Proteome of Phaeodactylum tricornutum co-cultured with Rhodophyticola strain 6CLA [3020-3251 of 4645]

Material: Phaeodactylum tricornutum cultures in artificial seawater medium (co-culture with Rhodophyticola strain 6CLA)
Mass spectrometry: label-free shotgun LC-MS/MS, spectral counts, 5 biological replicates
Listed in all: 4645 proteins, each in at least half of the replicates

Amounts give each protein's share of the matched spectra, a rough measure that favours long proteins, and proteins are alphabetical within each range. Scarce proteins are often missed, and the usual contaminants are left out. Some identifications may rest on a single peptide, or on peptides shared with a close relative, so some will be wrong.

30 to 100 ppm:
id,protein name
2746667994,Ga0206392_0246 glyceraldehyde 3-phosphate dehydrogenase [uncultured Rhodobacteriaceae sp. PT6CLA]
2746668040,Ga0206392_0292 xanthine dehydrogenase molybdenum binding subunit apoprotein [uncultured Rhodobacteriaceae sp. PT6CLA]
2746668540,Ga0206392_0792 Beta-barrel assembly machine subunit BamA [uncultured Rhodobacteriaceae sp. PT6CLA]
2746668546,Ga0206392_0798 ribosome recycling factor [uncultured Rhodobacteriaceae sp. PT6CLA]
2746668853,Ga0206392_1105 hypothetical protein [uncultured Rhodobacteriaceae sp. PT6CLA]
2746668991,Ga0206392_1243 cobaltochelatase CobS subunit [uncultured Rhodobacteriaceae sp. PT6CLA]
2746669660,Ga0206392_1912 OmpA family protein [uncultured Rhodobacteriaceae sp. PT6CLA]
2746669708,Ga0206392_1960 MoxR-like ATPase [uncultured Rhodobacteriaceae sp. PT6CLA]
2746669983,Ga0206392_2235 SSU ribosomal protein S15P [uncultured Rhodobacteriaceae sp. PT6CLA]
2746670096,Ga0206392_2348 ATP-binding cassette subfamily B protein [uncultured Rhodobacteriaceae sp. PT6CLA]
2746670139,Ga0206392_2391 bacterial translation initiation factor 2 (bIF-2) [uncultured Rhodobacteriaceae sp. PT6CLA]
2746670309,Ga0206392_2561 uncharacterized NAD-dependent epimerase/dehydratase family protein [uncultured Rhodobacteriaceae sp. PT6CLA]
2746670333,Ga0206392_2585 uncharacterized protein DUF2853 [uncultured Rhodobacteriaceae sp. PT6CLA]
2746670370,Ga0206392_2622 thiol peroxidase (atypical 2-Cys peroxiredoxin) [uncultured Rhodobacteriaceae sp. PT6CLA]
2746670402,Ga0206392_2654 ubiquinol-cytochrome c reductase iron-sulfur subunit [uncultured Rhodobacteriaceae sp. PT6CLA]
2746670665,Ga0206392_2917 LSU ribosomal protein L29P [uncultured Rhodobacteriaceae sp. PT6CLA]
2746670674,Ga0206392_2926 SSU ribosomal protein S5P [uncultured Rhodobacteriaceae sp. PT6CLA]
2746670764,Ga0206392_3016 2-isopropylmalate synthase [uncultured Rhodobacteriaceae sp. PT6CLA]
2746671122,Ga0206392_3374 hypothetical protein [uncultured Rhodobacteriaceae sp. PT6CLA]
2746671258,Ga0206392_3510 phospho-acceptor domain-containing protein [uncultured Rhodobacteriaceae sp. PT6CLA]
2746671308,Ga0206392_3560 acyl-CoA dehydrogenase/hypothetical protein [uncultured Rhodobacteriaceae sp. PT6CLA]
ADY18524.1,ribosomal protein L2 (mitochondrion)
ADY18527.1,ribosomal protein L16 (mitochondrion)
ADY18533.1,NADH dehydrogenase subunit 5 (mitochondrion)
CAMK2,Calcium/calmodulin-dependent protein kinase {ECO:0000313
CSN1,COP9 SigNalosome subunit 1 {ECO:0000313
CSN3,COP9 SigNalosome subunit 3 {ECO:0000313
HEMA,Glutamyl-tRNA reductase {ECO:0000256
HEMF_3,Coproporphyrinogen oxidase {ECO:0000313
KAS,3-ketoacyl-CoA synthase {ECO:0000256
NTT5,Nucleotide transporter 5 {ECO:0000313
Phatr3_draftJ1656.p1,Predicted protein {ECO:0000313
Phatr3_draftJ1693.p1,Predicted protein {ECO:0000313
Phatr3_draftJ1697.p1,Predicted protein {ECO:0000313
Phatr3_draftJ1717.p1,Predicted protein {ECO:0000313
Phatr3_draftJ598.p1,Predicted protein {ECO:0000313
Phatr3_EG00503.p1,
Phatr3_EG00527.p1,
Phatr3_EG00704.p1,
Phatr3_EG01075.p1,
Phatr3_EG01172.p1,
Phatr3_EG01543.p1,
Phatr3_EG01702.p1,
Phatr3_EG01763.p1,
Phatr3_EG01809.p1,
Phatr3_EG02166.p1,
Phatr3_EG02201.p1,Predicted protein {ECO:0000313
Phatr3_EG02215.p1,Predicted protein {ECO:0000313
Phatr3_EG02243.p1,Predicted protein {ECO:0000313
Phatr3_EG02274.p1,Predicted protein {ECO:0000313
Phatr3_EG02435.p1,Predicted protein {ECO:0000313
Phatr3_EG02461.p1,Predicted protein {ECO:0000313
Phatr3_EG02500.p1,Predicted protein {ECO:0000313
Phatr3_EG02525.p1,Monogalactosyldiacylglycerol synthase {ECO:0000313
Phatr3_EG02569.p1,Predicted protein {ECO:0000313
Phatr3_EG02601.p1,Predicted protein {ECO:0000313
Phatr3_EG02646.p1,Predicted protein {ECO:0000313
Phatr3_J10054.p1,Predicted protein {ECO:0000313
Phatr3_J10293.p1,Predicted protein {ECO:0000313
Phatr3_J1129.p1,Glycerol-3-phosphate dehydrogenase {ECO:0000256
Phatr3_J11811.p1,Enoyl-coa hydratase {ECO:0000313
Phatr3_J11940.p1,
Phatr3_J12420.p1,Long-chain acyl-CoA synthetase 2 {ECO:0000313
Phatr3_J12759.p1,Predicted protein {ECO:0000313
Phatr3_J13664.p1,tRNA-dihydrouridine(47) synthase
Phatr3_J13691.p1,Predicted protein {ECO:0000313
Phatr3_J13725.p1,Predicted protein {ECO:0000313
Phatr3_J13757.p1,Predicted protein {ECO:0000313
Phatr3_J1379.p1,Predicted protein {ECO:0000313
Phatr3_J13834.p1,Predicted protein {ECO:0000313
Phatr3_J13951.p1,Glutamate dehydrogenase {ECO:0000256
Phatr3_J14366.p1,Predicted protein {ECO:0000313
Phatr3_J14783.p1,Predicted protein {ECO:0000313
Phatr3_J14996.p1,Predicted protein {ECO:0000313
Phatr3_J15214.p1,Predicted protein {ECO:0000313
Phatr3_J15281.p1,Predicted protein {ECO:0000313
Phatr3_J16147.p1,
Phatr3_J16421.p1,Predicted protein {ECO:0000313
Phatr3_J16725.p1,Predicted protein {ECO:0000313
Phatr3_J16850.p1,
Phatr3_J17166.p1,Predicted protein {ECO:0000313
Phatr3_J18323.p1,Predicted protein {ECO:0000313
Phatr3_J18489.p1,
Phatr3_J1859.p1,Predicted protein {ECO:0000313
Phatr3_J18927.p1,Predicted protein {ECO:0000313
Phatr3_J20588.p1,Predicted protein {ECO:0000313
Phatr3_J21350.p1,Succinyl-CoA:3-ketoacid-coenzyme A transferase {ECO:0000256
Phatr3_J23694.p1,Predicted protein {ECO:0000313
Phatr3_J27077.p1,
Phatr3_J28818.p1,
Phatr3_J31465.p1,Predicted protein {ECO:0000313
Phatr3_J31866.p1,Predicted protein {ECO:0000313
Phatr3_J31927.p1,Predicted protein {ECO:0000313
Phatr3_J32390.p1,Predicted protein {ECO:0000313
Phatr3_J32841.p1,Predicted protein {ECO:0000313
Phatr3_J32976.p1,Predicted protein {ECO:0000313
Phatr3_J33007.p1,Predicted protein {ECO:0000313
Phatr3_J33060.p1,Predicted protein {ECO:0000313
Phatr3_J33622.p1,Predicted protein {ECO:0000313
Phatr3_J33631.p1,Predicted protein {ECO:0000313
Phatr3_J33767.p1,Predicted protein {ECO:0000313
Phatr3_J33969.p1,
Phatr3_J34275.p1,Predicted protein {ECO:0000313
Phatr3_J34799.p1,Predicted protein {ECO:0000313
Phatr3_J35594.p1,Predicted protein {ECO:0000313
Phatr3_J35623.p1,Predicted protein {ECO:0000313
Phatr3_J35858.p1,Predicted protein {ECO:0000313
Phatr3_J36197.p1,Predicted protein {ECO:0000313
Phatr3_J37133.p1,
Phatr3_J37723.p1,Predicted protein {ECO:0000313
Phatr3_J38110.p1,Predicted protein {ECO:0000313
Phatr3_J38192.p1,Predicted protein {ECO:0000313
Phatr3_J39868.p1,Predicted protein {ECO:0000313
Phatr3_J41173.p1,Predicted protein {ECO:0000313
Phatr3_J41214.p1,Anaphase promoting complex subunit 1 {ECO:0000313
Phatr3_J41349.p1,Predicted protein {ECO:0000313
Phatr3_J41541.p1,Predicted protein {ECO:0000313
Phatr3_J42126.p1,Predicted protein {ECO:0000313
Phatr3_J42466.p1,Predicted protein {ECO:0000313
Phatr3_J42483.p1,Predicted protein {ECO:0000313
Phatr3_J42605.p1,Predicted protein {ECO:0000313
Phatr3_J42749.p1,Predicted protein {ECO:0000313
Phatr3_J42907.p1,Acyl-coenzyme A dehydrogenase {ECO:0000313
Phatr3_J42913.p1,
Phatr3_J43116.p1,Predicted protein {ECO:0000313
Phatr3_J43179.p1,Predicted protein {ECO:0000313
Phatr3_J43219.p1,Predicted protein {ECO:0000313
Phatr3_J43300.p1,Predicted protein {ECO:0000313
Phatr3_J43315.p1,Predicted protein {ECO:0000313
Phatr3_J43334.p1,Predicted protein {ECO:0000313
Phatr3_J43463.p1,Predicted protein {ECO:0000313
Phatr3_J43480.p1,Predicted protein {ECO:0000313
Phatr3_J43594.p1,Predicted protein {ECO:0000313
Phatr3_J43774.p1,Predicted protein {ECO:0000313
Phatr3_J43788.p1,Predicted protein {ECO:0000313
Phatr3_J43872.p1,Predicted protein {ECO:0000313
Phatr3_J43887.p1,Predicted protein {ECO:0000313
Phatr3_J43994.p1,Predicted protein {ECO:0000313
Phatr3_J44040.p1,UDP-N-acetylglucosamine--peptide N-acetylglucosaminyltransferase {ECO:0000313
Phatr3_J44072.p1,Predicted protein {ECO:0000313
Phatr3_J44153.p1,Predicted protein {ECO:0000313
Phatr3_J44202.p1,Predicted protein {ECO:0000313
Phatr3_J44205.p1,Predicted protein {ECO:0000313
Phatr3_J44340.p1,Predicted protein {ECO:0000313
Phatr3_J44370.p1,Predicted protein {ECO:0000313
Phatr3_J44391.p1,Predicted protein {ECO:0000313
Phatr3_J44398.p1,Predicted protein {ECO:0000313
Phatr3_J44549.p1,Predicted protein {ECO:0000313
Phatr3_J44631.p1,Predicted protein {ECO:0000313
Phatr3_J44666.p1,Predicted protein {ECO:0000313
Phatr3_J44942.p1,Predicted protein {ECO:0000313
Phatr3_J45088.p1,Predicted protein {ECO:0000313
Phatr3_J45109.p1,Predicted protein {ECO:0000313
Phatr3_J45146.p1,Predicted protein {ECO:0000313
Phatr3_J45226.p1,Predicted protein {ECO:0000313
Phatr3_J45569.p1,Predicted protein {ECO:0000313
Phatr3_J45650.p1,Predicted protein {ECO:0000313
Phatr3_J45693.p1,Predicted protein {ECO:0000313
Phatr3_J45902.p1,Predicted protein {ECO:0000313
Phatr3_J45986.p1,Predicted protein {ECO:0000313
Phatr3_J46122.p1,Predicted protein {ECO:0000313
Phatr3_J46184.p1,Predicted protein {ECO:0000313
Phatr3_J46356.p1,
Phatr3_J46418.p1,Predicted protein {ECO:0000313
Phatr3_J46470.p1,Predicted protein {ECO:0000313
Phatr3_J46562.p1,Predicted protein {ECO:0000313
Phatr3_J46588.p1,Predicted protein {ECO:0000313
Phatr3_J46797.p1,Predicted protein {ECO:0000313
Phatr3_J46842.p1,Predicted protein {ECO:0000313
Phatr3_J46929.p1,Predicted protein {ECO:0000313
Phatr3_J4700.p1,Predicted protein {ECO:0000313
Phatr3_J47036.p1,Predicted protein {ECO:0000313
Phatr3_J47180.p1,Predicted protein {ECO:0000313
Phatr3_J47226.p1,Predicted protein {ECO:0000313
Phatr3_J47289.p1,Predicted protein {ECO:0000313
Phatr3_J47367.p1,Predicted protein {ECO:0000313
Phatr3_J47705.p1,Predicted protein {ECO:0000313
Phatr3_J47759.p1,Predicted protein {ECO:0000313
Phatr3_J47765.p1,Predicted protein {ECO:0000313
Phatr3_J47766.p1,Predicted protein {ECO:0000313
Phatr3_J47885.p1,Predicted protein {ECO:0000313
Phatr3_J48112.p1,Predicted protein {ECO:0000313
Phatr3_J48122.p1,
Phatr3_J48196.p1,Predicted protein {ECO:0000313
Phatr3_J48508.p1,Predicted protein {ECO:0000313
Phatr3_J48575.p1,Predicted protein {ECO:0000313
Phatr3_J48753.p1,
Phatr3_J48801.p1,Predicted protein {ECO:0000313
Phatr3_J48810.p1,Predicted protein {ECO:0000313
Phatr3_J48966.p1,Predicted protein {ECO:0000313
Phatr3_J48967.p1,Predicted protein {ECO:0000313
Phatr3_J49182.p1,Predicted protein {ECO:0000313
Phatr3_J49185.p1,Predicted protein {ECO:0000313
Phatr3_J49186.p1,Predicted protein {ECO:0000313
Phatr3_J49205.p1,Predicted protein {ECO:0000313
Phatr3_J49469.p1,Predicted protein {ECO:0000313
Phatr3_J49580.p1,Predicted protein {ECO:0000313
Phatr3_J49668.p1,Predicted protein {ECO:0000313
Phatr3_J49932.p1,Predicted protein {ECO:0000313
Phatr3_J50482.p1,Predicted protein {ECO:0000313
Phatr3_J50511.p1,Predicted protein {ECO:0000313
Phatr3_J50558.p1,Predicted protein {ECO:0000313
Phatr3_J5396.p1,Predicted protein {ECO:0000313
Phatr3_J54168.p1,Predicted protein {ECO:0000313
Phatr3_J54187.p1,Predicted protein {ECO:0000313
Phatr3_J54621.p1,
Phatr3_J54789.p1,
Phatr3_J54973.p1,"Endo-1,3-beta-glucosidase {ECO:0000313"
Phatr3_J5738.p1,
Phatr3_J5904.p1,Predicted protein {ECO:0000313
Phatr3_J6277.p1,Predicted protein {ECO:0000313
Phatr3_J7660.p1,Predicted protein {ECO:0000313
Phatr3_J7780.p1,Predicted protein {ECO:0000313
Phatr3_J7876.p1,Peptidyl-prolyl cis-trans isomerase {ECO:0000256
Phatr3_J8024.p1,Predicted protein {ECO:0000313
Phatr3_J8365.p1,Predicted protein {ECO:0000313
Phatr3_J859.p1,Predicted protein {ECO:0000313
Phatr3_J8770.p1,Predicted protein {ECO:0000313
Phatr3_J8918.p1,Predicted protein {ECO:0000313
Phatr3_J9319.p1,Predicted protein {ECO:0000313
Phatr3_J9321.p1,Predicted protein {ECO:0000313
Phatr3_J9684.p1,Predicted protein {ECO:0000313
Phatr3_J9794.p1,
Phatr3_J9806.p1,Predicted protein {ECO:0000313
Phatr3_J9890.p1,Predicted protein {ECO:0000313
PTSLC4-6,Predicted protein {ECO:0000313
RAS1,Predicted protein {ECO:0000313
RPE2,Ribulose-phosphate 3-epimerase {ECO:0000256
rps17,Small ribosomal subunit protein uS17c
SAE2,Sumo-activating enzyme 2 {ECO:0000313
SUFD1,Predicted protein {ECO:0000313
TRD1,